# SMAD3 (Mothers against decapentaplegic homolog), Bos taurus

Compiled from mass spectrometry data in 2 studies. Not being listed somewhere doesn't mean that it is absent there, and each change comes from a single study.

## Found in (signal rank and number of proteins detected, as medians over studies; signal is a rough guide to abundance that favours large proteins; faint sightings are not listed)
* granulosa cells [#2600 of 4100 (1 study)]
* myoblasts [#3100 of 4800 (1 study)]

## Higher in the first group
* conventional differentiation medium vs undifferentiated myoblasts in myoblast medium — primary bovine myoblast lines derived from skeletal muscle and expanded in culture — 1.5-fold (n=2)